## Staphylococcus aureus SAUSA300_1505, Metallo-beta-lactamase domain-containing protein [A0A0H2XDD9]

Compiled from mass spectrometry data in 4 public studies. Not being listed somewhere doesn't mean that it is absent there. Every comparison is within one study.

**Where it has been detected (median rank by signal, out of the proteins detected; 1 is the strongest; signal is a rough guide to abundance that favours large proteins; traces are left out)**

* cultured cells [rank 960 of 1900 (3 studies, 510 to 970)]

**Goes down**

* Staphylococcus aureus USA300 LAC wild-type cells grown in TSB | 500 µM 2,2-dipyridyl (6 h) vs untreated | 1.8× (n=3)
* cells of Staphylococcus aureus USA300 LAC grown in TSB | 6 h vs 3 h of growth | 1.6× (n=4)
* cells of Staphylococcus aureus USA300 LAC grown in TSB | 16 h vs 3 h of growth | 1.5× (n=4)
* Staphylococcus aureus JE2 (MRSA) cultures grown on agar | growth on bovine serum vs growth on BHI | quantified only in BHI (n=5)
* Staphylococcus aureus JE2 (MRSA) cultures grown on agar | growth in milk vs growth on BHI | 4× (n=5)